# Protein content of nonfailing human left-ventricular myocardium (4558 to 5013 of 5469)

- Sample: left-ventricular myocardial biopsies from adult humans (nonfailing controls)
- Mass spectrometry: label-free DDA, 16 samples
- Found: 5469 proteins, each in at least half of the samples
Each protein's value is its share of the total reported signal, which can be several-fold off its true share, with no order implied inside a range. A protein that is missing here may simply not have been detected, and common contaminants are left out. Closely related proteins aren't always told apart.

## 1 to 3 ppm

| gene | description |
| --- | --- |
| AP2S1 | AP-2 complex subunit sigma |
| AP3S1 | AP-3 complex subunit sigma-1 |
| APLP2 | Amyloid beta precursor like protein 2 |
| ARFGAP1 | ADP-ribosylation factor GTPase-activating protein 1 |
| ARHGAP18 | Rho GTPase-activating protein 18 |
| ATG4A | Cysteine protease ATG4A |
| B2M | Beta-2-microglobulin |
| C17orf58 | UPF0450 protein C17orf58 |
| CAMK1 | Calcium/calmodulin-dependent protein kinase type 1 |
| CLCN3 | H(+)/Cl(-) exchange transporter 3 |
| CPN2 | Carboxypeptidase N subunit 2 |
| CREBBP | CREB-binding protein |
| CTNNAL1 | Alpha-catulin |
| DNAH1 | Dynein axonemal heavy chain 1 |
| ERCC1 | DNA excision repair protein ERCC-1 |
| FAM177A1 | Protein FAM177A1 |
| FCSK | L-fucose kinase |
| FGFR1 | Fibroblast growth factor receptor 1 |
| FNDC3B | Fibronectin type III domain-containing protein 3B |
| GPN1 | GPN-loop GTPase 1 |
| GTF3C4 | General transcription factor 3C polypeptide 4 |
| HNRNPLL | Heterogeneous nuclear ribonucleoprotein L-like |
| IMPA2 | Inositol monophosphatase 2 |
| IPO13 | Importin-13 |
| KIF21B | Kinesin-like protein KIF21B |
| LMOD1 | Leiomodin-1 |
| MAN2A1 | Alpha-mannosidase 2 |
| MKRN1 | E3 ubiquitin-protein ligase makorin-1 |
| MYBPC1 | Myosin-binding protein C, slow-type |
| NOA1 | Nitric oxide-associated protein 1 |
| NSMCE3 | Non-structural maintenance of chromosomes element 3 homolog |
| PHF1 | PHD finger protein 1 |
| PIEZO1 | Piezo-type mechanosensitive ion channel component 1 |
| PPIC | Peptidyl-prolyl cis-trans isomerase C |
| PPP4R3A | Serine/threonine-protein phosphatase 4 regulatory subunit 3A |
| PSMB10 | Proteasome subunit beta type-10 |
| RAB27A | Ras-related protein Rab-27A |
| RPAP1 | RNA polymerase II-associated protein 1 |
| RPF2 | Ribosome production factor 2 homolog |
| SH3GL2 | Endophilin-A1 |
| SLC25A22 | Mitochondrial glutamate carrier 1 |
| SLTM | SAFB-like transcription modulator |
| TERF2IP | Telomeric repeat-binding factor 2-interacting protein 1 |
| TGFBRAP1 | Transforming growth factor-beta receptor-associated protein 1 |
| TNRC6C | Trinucleotide repeat-containing gene 6C protein |
| TRIR | Telomerase RNA component interacting RNase |
| URI1 | Unconventional prefoldin RPB5 interactor 1 |
| VWA5A | von Willebrand factor A domain-containing protein 5A |

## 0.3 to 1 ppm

| symbol | description |
| --- | --- |
| AAGAB | Alpha- and gamma-adaptin-binding protein p34 |
| ABCA5 | Cholesterol transporter ABCA5 |
| ABCD2 | ATP-binding cassette sub-family D member 2 |
| ABLIM1 |  |
| ABRACL | Costars family protein ABRACL |
| ABTB3 | Ankyrin repeat- and BTB/POZ domain-containing protein 3 |
| ACTR6 | Actin-related protein 6 |
| ADAM15 | Disintegrin and metalloproteinase domain-containing protein 15 |
| ADH4 | All-trans-retinol dehydrogenase [NAD(+)] ADH4 |
| AGPAT2 | 1-acyl-sn-glycerol-3-phosphate acyltransferase beta |
| AGTPBP1 | Cytosolic carboxypeptidase 1 |
| AHNAK2 | Protein AHNAK2 |
| AIG1 | Androgen-induced gene 1 protein |
| AKAP7 | A-kinase anchor protein 7 isoform gamma |
| ALDH1L2 | Mitochondrial 10-formyltetrahydrofolate dehydrogenase |
| ALG6 | Dolichyl pyrophosphate Man9GlcNAc2 alpha-1,3-glucosyltransferase |
| ALPK2 | Alpha-protein kinase 2 |
| AMACR | Alpha-methylacyl-CoA racemase |
| ANGPTL2 | Angiopoietin-related protein 2 |
| ANKH | Mineralization regulator ANKH |
| ANKMY2 | Ankyrin repeat and MYND domain-containing protein 2 |
| ANO8 | Anoctamin-8 |
| AP3M2 | AP-3 complex subunit mu-2 |
| AP4M1 | AP-4 complex subunit mu-1 |
| AQR | RNA helicase aquarius |
| ARHGAP26 | Rho GTPase-activating protein 26 |
| ARHGAP29 | Rho GTPase-activating protein 29 |
| ARHGAP42 | Rho GTPase-activating protein 42 |
| ARHGEF10L | Rho guanine nucleotide exchange factor 10-like protein |
| ASB8 | Ankyrin repeat and SOCS box protein 8 |
| ASNS | Asparagine synthetase [glutamine-hydrolyzing] |
| ATG2B | Autophagy-related protein 2 homolog B |
| ATXN2L | Ataxin-2-like protein |
| BACC1 | BPTF-associated chromatin complex component 1 |
| BAG5 | BAG family molecular chaperone regulator 5 |
| BAK1 | Bcl-2 homologous antagonist/killer |
| BCAT1 | Branched-chain-amino-acid aminotransferase, cytosolic |
| BIN3 | Bridging integrator 3 |
| BLTP3A | Bridge-like lipid transfer protein family member 3A |
| BOD1L1 | Biorientation of chromosomes in cell division protein 1-like 1 |
| BRD9 | Bromodomain-containing protein 9 |
| BTK | Tyrosine-protein kinase BTK |
| C19orf25 | UPF0449 protein C19orf25 |
| C1QTNF9 | Complement C1q and tumor necrosis factor-related protein 9A |
| C2CD5 | C2 domain-containing protein 5 |
| CCDC43 | Coiled-coil domain-containing protein 43 |
| CCDC9B | Coiled-coil domain-containing protein 9B |
| CCNDBP1 | Cyclin-D1-binding protein 1 |
| CD55 | Complement decay-accelerating factor |
| CDC123 | Translation initiation factor eIF2 assembly protein |
| CDC42EP4 | Cdc42 effector protein 4 |
| CDK11A | Cyclin-dependent kinase 11A |
| CDK16 | Cyclin-dependent kinase 16 |
| CDK17 | Cyclin-dependent kinase 17 |
| CEBPZ | CCAAT/enhancer-binding protein zeta |
| CELF1 | CUGBP Elav-like family member 1 |
| CENPV | Centromere protein V |
| CFHR1 | Complement factor H-related protein 1 |
| CHMP2B | Charged multivesicular body protein 2b |
| CIAO3 | Cytosolic iron-sulfur assembly component 3 |
| CLIC6 | Chloride intracellular channel protein 6 |
| CLN3 | Battenin |
| CLTB | Clathrin light chain B |
| CNRIP1 | CB1 cannabinoid receptor-interacting protein 1 |
| CNTNAP3/CNTNAP3B | Contactin-associated protein-like 3 |
| COG6 | Conserved oligomeric Golgi complex subunit 6 |
| COL5A2 | Collagen alpha-2(V) chain |
| COMMD3 | COMM domain-containing protein 3 |
| COMMD5 | COMM domain-containing protein 5 |
| COQ8B | Atypical kinase COQ8B, mitochondrial |
| CORIN | Atrial natriuretic peptide-converting enzyme |
| CORO2B | Coronin-2B |
| CPB2 | Carboxypeptidase B2 |
| CPLANE1 | Ciliogenesis and planar polarity effector 1 |
| CRNKL1 | Crooked neck-like protein 1 |
| CRYBG3 | Very large A-kinase anchor protein |
| CRYZL1 | Quinone oxidoreductase-like protein 1 |
| CTIF | CBP80/20-dependent translation initiation factor |
| CTNND2 | Catenin delta-2 |
| CWC15 | Spliceosome-associated protein CWC15 homolog |
| CWF19L2 | CWF19-like protein 2 |
| CYB5R2 | NADH-cytochrome b5 reductase 2 |
| CYP1B1 | Cytochrome P450 1B1 |
| CYP20A1 | Cytochrome P450 20A1 |
| CYP27A1 | Sterol 26-hydroxylase, mitochondrial |
| DBN1 | Drebrin |
| DCAF11 | DDB1- and CUL4-associated factor 11 |
| DDX19B | ATP-dependent RNA helicase DDX19B |
| DDX23 | Probable ATP-dependent RNA helicase DDX23 |
| DEFA3/DEFA1 | Neutrophil defensin 3 |
| DENR | Density-regulated protein |
| DHRSX | Polyprenol dehydrogenase |
| DNAH3 | Dynein axonemal heavy chain 3 |
| DNAH5 | Dynein axonemal heavy chain 5 |
| DNAJC1 | DnaJ homolog subfamily C member 1 |
| DNAJC25 | DnaJ homolog subfamily C member 25 |
| DNAJC28 | DnaJ homolog subfamily C member 28 |
| DNAJC6 | Auxilin |
| DPH1 | 2-(3-amino-3-carboxypropyl)histidine synthase subunit 1 |
| DPH5 | Diphthine methyl ester synthase |
| DPH6 | Diphthine--ammonia ligase |
| DPH7 | Diphthine methyltransferase |
| DR1 | Protein Dr1 |
| DRAP1 | Dr1-associated corepressor |
| DUSP12 | Dual specificity protein phosphatase 12 |
| EBF1 | Transcription factor COE1 |
| EGFR | Epidermal growth factor receptor |
| EIF1AY | Eukaryotic translation initiation factor 1A, Y-chromosomal |
| EIF2B1 | Translation initiation factor eIF2B subunit alpha |
| EIF4G3 | Eukaryotic translation initiation factor 4 gamma 3 |
| ELMO2 | Engulfment and cell motility protein 2 |
| EML4 | Echinoderm microtubule-associated protein-like 4 |
| EPC2 | Enhancer of polycomb homolog 2 |
| ERAP2 | Endoplasmic reticulum aminopeptidase 2 |
| ERI3 | ERI1 exoribonuclease 3 |
| EXOSC3 | Exosome complex component RRP40 |
| FBXO22 | F-box only protein 22 |
| FEN1 | Flap endonuclease 1 |
| FER | Tyrosine-protein kinase Fer |
| FGL2 | Fibroleukin |
| FHIP2B | FHF complex subunit HOOK-interacting protein 2B |
| FILIP1L | Filamin A-interacting protein 1-like |
| FLT3 |  |
| FLYWCH2 | FLYWCH family member 2 |
| FMR1 | Fragile X messenger ribonucleoprotein 1 |
| FPGS | Folylpolyglutamate synthase, mitochondrial |
| FRMD8 | FERM domain-containing protein 8 |
| GALK2 | N-acetylgalactosamine kinase |
| GAR1 | H/ACA ribonucleoprotein complex subunit 1 |
| GAS2 | Growth arrest-specific protein 2 |
| GATA4 | Transcription factor GATA-4 |
| GBA1 | Lysosomal acid glucosylceramidase |
| GBP2 | Guanylate-binding protein 2 |
| GGA2 | ADP-ribosylation factor-binding protein GGA2 |
| GGACT | Gamma-glutamylaminecyclotransferase |
| GLMN | Glomulin |
| GLUL | Glutamine synthetase |
| GNAI3 | Guanine nucleotide-binding protein G(i) subunit alpha-3 |
| GNL3 | Guanine nucleotide-binding protein-like 3 |
| GOLGA1 | Golgin subfamily A member 1 |
| GOLGA7 | Golgin subfamily A member 7 |
| GP1BA | Platelet glycoprotein Ib alpha chain |
| GPC6 | Glypican-6 |
| GPR108 | Protein GPR108 |
| GPR155 | Lysosomal cholesterol signaling protein |
| GPR89B/GPR89A | Golgi pH regulator B |
| GRIP2 | Glutamate receptor-interacting protein 2 |
| GRIPAP1 | GRIP1-associated protein 1 |
| GSDMD | Gasdermin-D |
| GTF3C1 | General transcription factor 3C polypeptide 1 |
| GTPBP6 | Putative GTP-binding protein 6 |
| GUCY1A2 | Guanylate cyclase soluble subunit alpha-2 |
| HBP1 | HMG box-containing protein 1 |
| HCLS1 | Hematopoietic lineage cell-specific protein |
| HELZ | Probable helicase with zinc finger domain |
| HIF1AN | Hypoxia-inducible factor 1-alpha inhibitor |
| HLA-C | HLA class I histocompatibility antigen, C alpha chain |
| HNMT | Histamine N-methyltransferase |
| HNRNPA0 | Heterogeneous nuclear ribonucleoprotein A0 |
| HPD | 4-hydroxyphenylpyruvate dioxygenase |
| HPF1 | Histone PARylation factor 1 |
| HTRA1 | Serine protease HTRA1 |
| IFIH1 | Interferon-induced helicase C domain-containing protein 1 |
| IGF1R | Insulin-like growth factor 1 receptor |
| IGSF1 | Immunoglobulin superfamily member 1 |
| ILKAP | Integrin-linked kinase-associated serine/threonine phosphatase 2C |
| INPP4A | Inositol polyphosphate-4-phosphatase type I A |
| INTS8 | Integrator complex subunit 8 |
| IPO8 | Importin-8 |
| IQCN | IQ domain-containing protein N |
| IRF6 | Interferon regulatory factor 6 |
| IRF9 | Interferon regulatory factor 9 |
| ITFG1 | T-cell immunomodulatory protein |
| ITGB4 | Integrin beta-4 |
| ITLN1/ITLN2 | Intelectin-1 |
| ITPR2 | Inositol 1,4,5-trisphosphate-gated calcium channel ITPR2 |
| ITPRID1 | Protein ITPRID1 |
| ITPRIP | Inositol 1,4,5-trisphosphate receptor-interacting protein |
| JPH1 | Junctophilin-1 |
| KATNIP | Katanin-interacting protein |
| KBTBD12 | Kelch repeat and BTB domain-containing protein 12 |
| KCNAB2 | Voltage-gated potassium channel subunit beta-2 |
| KCNH8 | Voltage-gated delayed rectifier potassium channel KCNH8 |
| KIAA2013 | Uncharacterized protein KIAA2013 |
| KIF1B | Kinesin-like protein KIF1B |
| KIF1C | Kinesin-like protein KIF1C |
| KIF7 | Kinesin-like protein KIF7 |
| LAMA3 | Laminin subunit alpha-3 |
| LAS1L | Ribosomal biogenesis protein LAS1L |
| LBH | Protein LBH |
| LCAT | Phosphatidylcholine-sterol acyltransferase |
| LGALSL | Galectin-related protein |
| LIAS | Lipoyl synthase, mitochondrial |
| LIMD1 | LIM domain-containing protein 1 |
| LRCH1 | Leucine-rich repeat and calponin homology domain-containing protein 1 |
| LRRC10 | Leucine-rich repeat-containing protein 10 |
| LRRC28 | Leucine-rich repeat-containing protein 28 |
| LRRC8D | Volume-regulated anion channel subunit LRRC8D |
| LUC7L3 | Luc7-like protein 3 |
| LYAR | Cell growth-regulating nucleolar protein |
| LZTFL1 | Leucine zipper transcription factor-like protein 1 |
| MANBA | Beta-mannosidase |
| MAP4K4 | non-specific serine/threonine protein kinase |
| MAPK12 | Mitogen-activated protein kinase 12 |
| MAPK8 | Mitogen-activated protein kinase 8 |
| MCFD2 | Multiple coagulation factor deficiency protein 2 |
| MDC1 | Mediator of DNA damage checkpoint protein 1 |
| MED1 | Mediator of RNA polymerase II transcription subunit 1 |
| MELTF | Melanotransferrin |
| METTL13 | eEF1A lysine and N-terminal methyltransferase |
| METTL15 | 12S rRNA N(4)-cytidine methyltransferase METTL15 |
| MFAP5 | Microfibrillar-associated protein 5 |
| MGMT | Methylated-DNA--protein-cysteine methyltransferase |
| MGRN1 | E3 ubiquitin-protein ligase MGRN1 |
| MIB1 | E3 ubiquitin-protein ligase MIB1 |
| MINDY4 | Probable ubiquitin carboxyl-terminal hydrolase MINDY-4 |
| MINPP1 | Multiple inositol polyphosphate phosphatase 1 |
| MKRN2 | E3 ubiquitin-protein ligase makorin-2 |
| MMGT1 | ER membrane protein complex subunit 5 |
| MMP9 | Matrix metalloproteinase-9 |
| MNDA | Myeloid cell nuclear differentiation antigen |
| MPP7 | MAGUK p55 subfamily member 7 |
| MST1 | Hepatocyte growth factor-like protein |
| MSTO1 | Protein misato homolog 1 |
| MTA1 | Metastasis-associated protein MTA1 |
| MTG1 | Mitochondrial ribosome-associated GTPase 1 |
| MTMR12 | Myotubularin-related protein 12 |
| MUL1 | Mitochondrial ubiquitin ligase activator of NFKB 1 |
| MUSTN1 | Musculoskeletal embryonic nuclear protein 1 |
| MXRA5 | Matrix-remodeling-associated protein 5 |
| MYL6B | Myosin light chain 6B |
| MYOC | Myocilin |
| MYOT | Myotilin |
| NADSYN1 | Glutamine-dependent NAD(+) synthetase |
| NBEAL1 | Neurobeachin-like protein 1 |
| NCBP1 | Nuclear cap-binding protein subunit 1 |
| NF1 | Neurofibromin |
| NFKB2 | Nuclear factor NF-kappa-B p100 subunit |
| NGDN | Neuroguidin |
| NGRN | Neugrin |
| NOSTRIN | Nostrin |
| NPC2 | NPC intracellular cholesterol transporter 2 |
| NR2F2/NR2F1 | COUP transcription factor 2 |
| NR3C1 | Glucocorticoid receptor |
| NSUN5 | 28S rRNA (cytosine-C(5))-methyltransferase |
| NTN1 | Netrin-1 |
| NUB1 | NEDD8 ultimate buster 1 |
| NUDCD2 | NudC domain-containing protein 2 |
| NUDT3 | Diphosphoinositol polyphosphate phosphohydrolase 1 |
| NUMB | Protein numb homolog |
| NUP35 | Nucleoporin NUP35 |
| NUP88 | Nuclear pore complex protein Nup88 |
| OARD1 | ADP-ribose glycohydrolase OARD1 |
| OAS2 | 2'-5'-oligoadenylate synthase 2 |
| OGFR | Opioid growth factor receptor |
| OSTM1 | Osteopetrosis-associated transmembrane protein 1 |
| OTULIN | Ubiquitin thioesterase otulin |
| PACSIN1 | Protein kinase C and casein kinase substrate in neurons protein 1 |
| PADI2 | Protein-arginine deiminase type-2 |
| PALD1 | Paladin |
| PARG | Poly(ADP-ribose) glycohydrolase |
| PBLD | Phenazine biosynthesis-like domain-containing protein |
| PCDH1 | Protocadherin-1 |
| PDE2A | cGMP-dependent 3',5'-cyclic phosphodiesterase |
| PELO | Protein pelota homolog |
| PES1 | Pescadillo homolog |
| PEX11B | Peroxisomal membrane protein 11B |
| PFDN4 | Prefoldin subunit 4 |
| PFKFB3 | 6-phosphofructo-2-kinase/fructose-2,6-bisphosphatase 3 |
| PGS1 | CDP-diacylglycerol--glycerol-3-phosphate 3-phosphatidyltransferase, mitochondrial |
| PIKFYVE | 1-phosphatidylinositol 3-phosphate 5-kinase |
| PLEK | Pleckstrin |
| PLEKHA2 | Pleckstrin homology domain-containing family A member 2 |
| PLEKHF1 | Pleckstrin homology domain-containing family F member 1 |
| PLEKHG3 | Pleckstrin homology domain-containing family G member 3 |
| PLPP1 | Phospholipid phosphatase 1 |
| PLTP | Phospholipid transfer protein |
| POLDIP3 | Polymerase delta-interacting protein 3 |
| POLR1C | DNA-directed RNA polymerases I and III subunit RPAC1 |
| POLR2G | DNA-directed RNA polymerase II subunit RPB7 |
| POLR2H | DNA-directed RNA polymerases I, II, and III subunit RPABC3 |
| POLR2J3/POLR2J2/POLR2J | DNA-directed RNA polymerase II subunit RPB11-b2 |
| POLR3A | DNA-directed RNA polymerase III subunit RPC1 |
| POLR3H | DNA-directed RNA polymerase III subunit RPC8 |
| POMK | Protein O-mannose kinase |
| PORCN | Protein-serine O-palmitoleoyltransferase porcupine |
| PPHLN1 | Periphilin-1 |
| PPIL4 | Peptidyl-prolyl cis-trans isomerase-like 4 |
| PPM1L | Protein phosphatase 1L |
| PPP1R14A | Protein phosphatase 1 regulatory subunit 14A |
| PPP1R1C | Protein phosphatase 1 regulatory subunit 1C |
| PPP1R3D | Protein phosphatase 1 regulatory subunit 3D |
| PPP1R9A | Neurabin-1 |
| PPP2R2D | Serine/threonine-protein phosphatase 2A 55 kDa regulatory subunit B delta isoform |
| PPP4R2 | Serine/threonine-protein phosphatase 4 regulatory subunit 2 |
| PPP6R1 | Serine/threonine-protein phosphatase 6 regulatory subunit 1 |
| PRG4 | Proteoglycan 4 |
| PRKAR1B | cAMP-dependent protein kinase type I-beta regulatory subunit |
| PRKCB | Protein kinase C beta type |
| PRNP | Major prion protein |
| PROX1 | Prospero homeobox protein 1 |
| PRRC2A | Protein PRRC2A |
| PSMG2 | Proteasome assembly chaperone 2 |
| PTK2B | Protein-tyrosine kinase 2-beta |
| PTPN6 | Tyrosine-protein phosphatase non-receptor type 6 |
| PUS1 | Pseudouridylate synthase 1 homolog |
| PXDNL | Probable oxidoreductase PXDNL |
| PXK | PX domain-containing protein kinase-like protein |
| RAB33B | Ras-related protein Rab-33B |
| RABEP2 | Rab GTPase-binding effector protein 2 |
| RABL3 | Rab-like protein 3 |
| RAE1 | mRNA export factor RAE1 |
| RAI14 | Ankycorbin |
| RAPGEF3 | Rap guanine nucleotide exchange factor 3 |
| RASA3 | Ras GTPase-activating protein 3 |
| RBM22 | Pre-mRNA-splicing factor RBM22 |
| RBMS1 | RNA-binding motif, single-stranded-interacting protein 1 |
| RCBTB1 | RCC1 and BTB domain-containing protein 1 |
| RCC1L | RCC1-like G exchanging factor-like protein |
| RECK | Reversion-inducing cysteine-rich protein with Kazal motifs |
| REL | Proto-oncogene c-Rel |
| RFC4 | Replication factor C subunit 4 |
| RFESD | Rieske domain-containing protein |
| RFK | Riboflavin kinase |
| RGS3 | Regulator of G-protein signaling 3 |
| RIGI | Antiviral innate immune response receptor RIG-I |
| RPL37A | Large ribosomal subunit protein eL43 |
| RPP40 | Ribonuclease P protein subunit p40 |
| RPUSD3 | Mitochondrial mRNA pseudouridine synthase RPUSD3 |
| RWDD3 | RWD domain-containing protein 3 |
| SART3 | Spliceosome associated factor 3, U4/U6 recycling protein |
| SBF1 | Myotubularin-related protein 5 |
| SBSPON | Somatomedin-B and thrombospondin type-1 domain-containing protein |
| SCARA5 | Scavenger receptor class A member 5 |
| SDK2 | Protein sidekick-2 |
| SEC61A1 | Protein transport protein Sec61 subunit alpha isoform 1 |
| SEH1L | Nucleoporin SEH1 |
| SEL1L | Protein sel-1 homolog 1 |
| SEMA3C | Semaphorin-3C |
| SEPSECS | O-phosphoseryl-tRNA(Sec) selenium transferase |
| SERPINB10 | Serpin B10 |
| SFXN2 | Sideroflexin-2 |
| SH3BGRL3 | SH3 domain-binding glutamic acid-rich-like protein 3 |
| SH3RF2 | E3 ubiquitin-protein ligase SH3RF2 |
| SHANK3 | SH3 and multiple ankyrin repeat domains protein 3 |
| SHC1 | SHC-transforming protein 1 |
| SIRT4 | NAD-dependent protein lipoamidase sirtuin-4, mitochondrial |
| SLC25A35 | Solute carrier family 25 member 35 |
| SLC4A7 | Sodium bicarbonate cotransporter 3 |
| SLC5A1 | Sodium/glucose cotransporter 1 |
| SLFN11 | Schlafen family member 11 |
| SMARCA2 | SWI/SNF-related matrix-associated actin-dependent regulator of chromatin subfamily A member 2 |
| SMPD2 | Sphingomyelin phosphodiesterase 2 |
| SMYD3 | Histone-lysine N-methyltransferase SMYD3 |
| SNRNP40 | U5 small nuclear ribonucleoprotein 40 kDa protein |
| SNRPG/SNRPGP15 | Small nuclear ribonucleoprotein G |
| SPARC | SPARC |
| SPART | Spartin |
| SRA1 | Steroid receptor RNA activator 1 |
| SSC5D | Soluble scavenger receptor cysteine-rich domain-containing protein SSC5D |
| SSU72 | RNA polymerase II subunit A C-terminal domain phosphatase SSU72 |
| ST3GAL1 | CMP-N-acetylneuraminate-beta-galactosamide-alpha-2,3-sialyltransferase 1 |
| STAT2 | Signal transducer and activator of transcription 2 |
| STAT5A | Signal transducer and activator of transcription 5A |
| STK11IP | Serine/threonine-protein kinase 11-interacting protein |
| STRIP1 | Striatin-interacting protein 1 |
| SVIP | Small VCP/p97-interacting protein |
| SYN2 | Synapsin-2 |
| TACC1 | Transforming acidic coiled-coil-containing protein 1 |
| TAF5 | Transcription initiation factor TFIID subunit 5 |
| TAOK3 | Serine/threonine-protein kinase TAO3 |
| TAPT1 | Transmembrane anterior posterior transformation protein 1 homolog |
| TBC1D22A | TBC1 domain family member 22A |
| TBC1D7 | TBC1 domain family member 7 |
| TCEA1 | Transcription elongation factor A protein 1 |
| TECPR1 | Tectonin beta-propeller repeat-containing protein 1 |
| TIMM10 | Mitochondrial import inner membrane translocase subunit Tim10 |
| TK2 | Thymidine kinase 2, mitochondrial |
| TLE5 | TLE family member 5 |
| TP53I11 | Tumor protein p53-inducible protein 11 |
| TPRKB | EKC/KEOPS complex subunit TPRKB |
| TRABD | TraB domain-containing protein |
| TRIM47 | E3 ubiquitin-protein ligase TRIM47 |
| TRIM72 | Tripartite motif-containing protein 72 |
| TRUB1 | Pseudouridylate synthase TRUB1 |
| TSC2 | Tuberin |
| TUBB1 | Tubulin beta-1 chain |
| TUBGCP6 | Gamma-tubulin complex component 6 |
| TWF1 | Twinfilin-1 |
| TXLNA | Alpha-taxilin |
| UAP1L1 | UDP-N-acetylhexosamine pyrophosphorylase-like protein 1 |
| UBL7 | Ubiquitin-like protein 7 |
| UNC50 | Protein unc-50 homolog |
| UPF2 | Regulator of nonsense transcripts 2 |
| UTP15 | U3 small nucleolar RNA-associated protein 15 homolog |
| UTP20 | Small subunit processome component 20 homolog |
| VAMP5 | Vesicle-associated membrane protein 5 |
| VAV1 | Proto-oncogene vav |
| WBP11 | WW domain-binding protein 11 |
| WDR26 | WD repeat-containing protein 26 |
| WTAP | Pre-mRNA-splicing regulator WTAP |
| WWC3 | Protein WWC3 |
| YIF1A | Protein YIF1A |
| YIPF3 | Protein YIPF3 |
| ZFP36L1 | mRNA decay activator protein ZFP36L1 |
| ZNF197 | Zinc finger protein 197 |
| ZNF512B | Zinc finger protein 512B |
| ZNFX1 | NFX1-type zinc finger-containing protein 1 |